## SEN54 – tRNA-splicing endonuclease subunit SEN54 in Saccharomyces cerevisiae

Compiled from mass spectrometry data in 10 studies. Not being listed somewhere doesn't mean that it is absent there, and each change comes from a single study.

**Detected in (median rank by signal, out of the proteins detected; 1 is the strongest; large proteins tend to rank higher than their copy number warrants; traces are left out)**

- cultured cells [#2300 of 4100 (8 studies, middle half 2000 to 2700)]

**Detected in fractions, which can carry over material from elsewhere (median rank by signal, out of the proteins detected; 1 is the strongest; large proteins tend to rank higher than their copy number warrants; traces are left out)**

- cultured cells, mitochondria [#840 of 2800 (1 study)]

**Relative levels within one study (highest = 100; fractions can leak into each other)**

- fractions of cultured cells: ER membranes, Rtn1 immunoisolation 100, carbonate-washed membranes 81, crude membranes 38, whole 25

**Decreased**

- desiccated and rehydrated soluble fraction vs total lysate [clarified lysate of Saccharomyces cerevisiae BY4742 cells from log-phase culture]: quantified only in total lysate (n=3)
- 37 °C vs 23 °C in wild type [mitochondria isolated from Saccharomyces cerevisiae YPH499 cells]: 2.2x (n=4)

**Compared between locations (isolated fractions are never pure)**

- Elo3-isolated ER membranes vs whole cell lysate [Saccharomyces cerevisiae cells expressing Elo3 bait grown in SCD complete medium]: 6x higher (n=3)
- Rtn1-isolated ER membranes vs whole cell lysate [Saccharomyces cerevisiae cells expressing Rtn1 bait grown in SCD complete medium]: 5.4x higher (n=3)